Title: Ku80 – ATP-dependent DNA helicase II subunit 2 in Drosophila melanogaster

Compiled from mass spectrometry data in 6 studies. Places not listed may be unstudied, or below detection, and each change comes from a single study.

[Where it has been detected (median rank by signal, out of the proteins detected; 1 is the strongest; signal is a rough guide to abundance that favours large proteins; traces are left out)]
• S2R+ cells; #1900 of 4200 (1 study)

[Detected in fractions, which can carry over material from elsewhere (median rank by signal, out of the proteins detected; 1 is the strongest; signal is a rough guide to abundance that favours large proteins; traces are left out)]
• Kc167 cells, nucleus; #1000 of 3600 (1 study)

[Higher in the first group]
• whole third instar Drosophila melanogaster larvae; POLγ exonuclease-deficient mtDNA mutator vs tamas wild-type control: 3.3x (n=4)
• wing imaginal discs of third-instar larvae of Drosophila melanogaster; RpS3 heterozygous mutant vs wild type: 3.5x (n=3)

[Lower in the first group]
• whole third instar Drosophila melanogaster larvae; heterozygous atg2 mutation vs mtDNA mutator alone: 2.2x (n=4)
• whole third instar Drosophila melanogaster larvae; heterozygous dilp1 mutation vs mtDNA mutator alone: 2.2x (n=4)
• wing imaginal discs of third-instar larvae of Drosophila melanogaster; additional heterozygous Xrp1 M2-73 mutation vs RpS3 heterozygous mutant alone: 2.4x (n=3)

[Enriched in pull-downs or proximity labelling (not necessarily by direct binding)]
• anti-FLAG pull-downs from Drosophila melanogaster ovaries; H2A.Z-FlagHA pull-down vs control pull-down: quantified only in H2A.Z bait (n=3)

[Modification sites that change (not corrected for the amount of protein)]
• K490 SUMOylation (diGly remnant on lysine) (Q9I7M8): ovaries of adult Drosophila melanogaster, Ni-affinity purified and K-GG enriched; 6xHis-SUMO-TR pull-down vs wild-type control pull-down: quantified only in His-SUMO (n=3)
• K543 SUMOylation (diGly remnant on lysine) (Q9I7M8): ovaries of adult Drosophila melanogaster, Ni-affinity purified and K-GG enriched; 6xHis-SUMO-TR pull-down vs wild-type control pull-down: quantified only in His-SUMO (n=3)